# Proteins co-immunoprecipitated with AMPK-alpha from mouse dorsal root ganglia after sham surgery

AMP-activated protein kinase (AMPK) is the cell's main energy sensor. It is a heterotrimer of a catalytic alpha subunit with regulatory beta and gamma subunits. Here AMPK-alpha was pulled down with an antibody from lysates of mouse sciatic dorsal root ganglia taken 6 h after a sham operation, and compared with a pull-down using normal rabbit IgG. Proteins enriched over the IgG control are candidate AMPK partners in sensory neurons.

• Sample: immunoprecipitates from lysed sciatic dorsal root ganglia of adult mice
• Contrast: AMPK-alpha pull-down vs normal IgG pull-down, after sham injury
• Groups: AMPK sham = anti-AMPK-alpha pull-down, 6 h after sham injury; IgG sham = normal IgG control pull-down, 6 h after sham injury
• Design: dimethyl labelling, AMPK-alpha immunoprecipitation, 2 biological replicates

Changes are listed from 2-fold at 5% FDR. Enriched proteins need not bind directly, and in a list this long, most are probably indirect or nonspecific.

Of 230 proteins tested, 101 were enriched.

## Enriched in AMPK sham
AHNAK nucleoprotein (Ahnak) [E9Q616]: 110×; 5'-AMP-activated protein kinase catalytic subunit alpha-1 (Prkaa1) [Q5EG47]: 73×; 26S proteasome regulatory subunit 8 (Psmc5) [P62196]: 68×; 5'-AMP-activated protein kinase subunit gamma-1 (Prkag1) [O54950]: 54×; 26S proteasome regulatory subunit 7 (Psmc2) [P46471]: 52×; Phospholipid phosphatase 3 (Plpp3) [Q99JY8]: 44×; 26S proteasome regulatory subunit 6B (Psmc4) [P54775]: 31×; 26S proteasome regulatory subunit 6A (Psmc3) [O88685]: 23×; 26S proteasome non-ATPase regulatory subunit 7 (Psmd7) [P26516]: 22×; 5'-AMP-activated protein kinase subunit beta-2 (Prkab2) [Q6PAM0]: 18×; 26S proteasome non-ATPase regulatory subunit 13 (Psmd13) [Q9WVJ2]: 14×; 26S proteasome non-ATPase regulatory subunit 6 (Psmd6) [Q99JI4]: 13×; Dihydropyrimidinase-related protein 1 (Crmp1) [P97427]: 13×; 5'-AMP-activated protein kinase catalytic subunit alpha-2 (Prkaa2) [Q8BRK8]: 12×; 26S proteasome non-ATPase regulatory subunit 2 (Psmd2) [Q8VDM4]: 11×; Large ribosomal subunit protein eL27 (Rpl27) [P61358]: 9.7×; Cleavage and polyadenylation specificity factor subunit 1 (Cpsf1) [Q9EPU4]: 9.4×; 26S proteasome regulatory subunit 10B (Psmc6) [P62334]: 8.6×; 26S proteasome non-ATPase regulatory subunit 4 (Psmd4) [O35226]: 8×; 5'-AMP-activated protein kinase subunit gamma-2 (Prkag2) [Q91WG5]: 8×; 26S proteasome non-ATPase regulatory subunit 11 (Psmd11) [Q8BG32]: 7.8×; Small ribosomal subunit protein eS24 (Rps24) [P62849]: 7.4×; Large ribosomal subunit protein uL15 (Rpl27a) [P14115]: 7.2×; 26S proteasome non-ATPase regulatory subunit 5 (Psmd5) [Q8BJY1]: 7.1×; Gephyrin (Gphn) [Q8BUV3]: 7×; Serine/threonine-protein phosphatase PGAM5, mitochondrial (Pgam5) [Q8BX10]: 6.9×; Large ribosomal subunit protein uL2 (Rpl8) [P62918]: 6.4×; 26S proteasome non-ATPase regulatory subunit 1 (Psmd1) [Q3TXS7]: 5.9×; Heat shock 70 kDa protein 4 (Hspa4) [Q61316]: 5.7×.
Small ribosomal subunit protein eS8 (Rps8) [P62242]: 5.6×; Large ribosomal subunit protein uL1 (Rpl10a) [P53026]: 5.5×; Large ribosomal subunit protein uL6 (Rpl9) [P51410]: 5.5×; Small ribosomal subunit protein uS17 (Rps11) [P62281]: 5.3×; Ahnak2 [F7CVJ5]: 5.2×; Small ribosomal subunit protein eS4 (Rps4x) [P62702]: 5×; Large ribosomal subunit protein uL3 (Rpl3) [P27659]: 4.9×; Large ribosomal subunit protein eL6 (Rpl6) [P47911]: 4.8×; Large ribosomal subunit protein eL24 (Rpl24) [Q8BP67]: 4.5×; Large ribosomal subunit protein eL21 (Rpl21) [O09167]: 4.4×; Large ribosomal subunit protein uL18 (Rpl5) [P47962]: 4.4×; 5'-AMP-activated protein kinase subunit beta-1 (Prkab1) [Q9R078]: 4.4×; Tricarboxylate transport protein, mitochondrial (Slc25a1) [Q8JZU2]: 4.4×; Large ribosomal subunit protein eL43 (Rpl37a) [P61514]: 4.3×; Small ribosomal subunit protein uS15 (Rps13) [P62301]: 4.3×; Annexin A2 (Anxa2) [P07356]: 4.2×; Large ribosomal subunit protein uL23 (Rpl23a) [P62751]: 4.2×; Small ribosomal subunit protein eS6 (Rps6) [P62754]: 4×; Small ribosomal subunit protein eS7 (Rps7) [P62082]: 4×; Large ribosomal subunit protein eL31 (Rpl31) [P62900]: 3.9×; Small ribosomal subunit protein eS17 (Rps17) [P63276]: 3.9×; Large ribosomal subunit protein uL22 (Rpl17) [Q9CPR4]: 3.9×; Histone H4 (H4c1) [P62806]: 3.9×; 26S proteasome non-ATPase regulatory subunit 14 (Psmd14) [O35593]: 3.7×; Large ribosomal subunit protein uL10 (Rplp0) [P14869]: 3.6×; Small ribosomal subunit protein eS1 (Rps3a) [P97351]: 3.5×; Large ribosomal subunit protein uL11 (Rpl12) [P35979]: 3.4×; Small ribosomal subunit protein uS13 (Rps18) [P62270]: 3.4×; Small ribosomal subunit protein uS11 (Rps14) [P62264]: 3.3×.
Regulator of nonsense transcripts 1 (Upf1) [Q9EPU0]: 3.3×; Small ribosomal subunit protein uS8 (Rps15a) [P62245]: 3.3×; Small ribosomal subunit protein uS9 (Rps16) [P14131]: 3.3×; Large ribosomal subunit protein uL5 (Rpl11) [Q9CXW4]: 3.2×; Heat shock cognate 71 kDa protein (Hspa8) [P63017]: 3.1×; Large ribosomal subunit protein eL30 (Rpl30) [P62889]: 3.1×; 14-3-3 protein eta (Ywhah) [P68510]: 3.1×; Constitutive coactivator of PPAR-gamma-like protein 1 (FAM120A) [Q6A0A9]: 3×; Transcriptional activator protein Pur-alpha (Pura) [P42669]: 3×; Heterogeneous nuclear ribonucleoprotein D0 (Hnrnpd) [Q60668]: 3×; 2',3'-cyclic-nucleotide 3'-phosphodiesterase (Cnp) [P16330]: 3×; Transcriptional regulator protein Pur-beta (Purb) [O35295]: 3×; Large ribosomal subunit protein eL28 (Rpl28) [P41105]: 2.9×; Large ribosomal subunit protein eL33 (Rpl35a) [O55142]: 2.9×; 26S proteasome non-ATPase regulatory subunit 12 (Psmd12) [Q9D8W5]: 2.8×; Triosephosphate isomerase (Tpi1) [P17751]: 2.8×; Heat shock protein HSP 90-alpha (Hsp90aa1) [P07901]: 2.8×; Peroxiredoxin-1 (Prdx1) [P35700]: 2.7×; Small ribosomal subunit protein eS19 (Rps19) [Q9CZX8]: 2.7×; Small ribosomal subunit protein uS3 (Rps3) [P62908]: 2.7×; Heterogeneous nuclear ribonucleoprotein M (Hnrnpm) [Q9D0E1]: 2.6×; Polyadenylate-binding protein 1 (Pabpc1) [P29341]: 2.6×; Fragile X messenger ribonucleoprotein 1 (Fmr1) [P35922]: 2.6×; Small ribosomal subunit protein uS5 (Rps2) [P25444]: 2.6×; Dihydropyrimidinase-related protein 2 (Dpysl2) [O08553]: 2.6×; Heat shock protein HSP 90-beta (Hsp90ab1) [P11499]: 2.5×; Hemoglobin subunit beta-1 (Hbbt1) [A8DUQ1]: 2.5×; ATP synthase F(1) complex subunit gamma, mitochondrial (Atp5f1c) [Q91VR2]: 2.5×; Very-long-chain enoyl-CoA reductase (Tecr) [Q9CY27]: 2.4×.
Basement membrane-specific heparan sulfate proteoglycan core protein (Hspg2) [Q05793]: 2.4×; Large ribosomal subunit protein eL15 (Rpl15) [Q9CZM2]: 2.4×; 14-3-3 protein zeta/delta (Ywhaz) [P63101]: 2.3×; RNA-binding protein FXR1 (Fxr1) [Q61584]: 2.3×; Poly(rC)-binding protein 3 (Pcbp3/Pcbp2) [P57722]: 2.2×; 14-3-3 protein gamma (Ywhag) [P61982]: 2.2×; Ras GTPase-activating protein-binding protein 2 (G3bp2) [P97379]: 2.2×; Endoplasmic reticulum chaperone BiP (Hspa5) [P20029]: 2.2×; Small ribosomal subunit protein uS7 (Rps5) [P97461]: 2.2×; Periaxin (Prx) [O55103]: 2.1×; Small ribosomal subunit protein uS10 (Rps20) [P60867]: 2.1×; Large ribosomal subunit protein eL14 (Rpl14) [Q9CR57]: 2.1×; L-lactate dehydrogenase A chain (Ldha) [P06151]: 2×; Albumin (Alb) [P07724]: 2×.

The AMPK subunits alpha-1, alpha-2, beta-2, gamma-1 and gamma-2 are all strongly above the IgG control, which confirms that the antibody captured the assembled kinase. Many ATPase (Psmc) and non-ATPase (Psmd) subunits of the 26S proteasome regulatory particle co-purify with it. Ribosomal proteins, heat shock chaperones and AHNAK often bind non-specifically in pull-downs, so their enrichment is weaker evidence of a true interaction.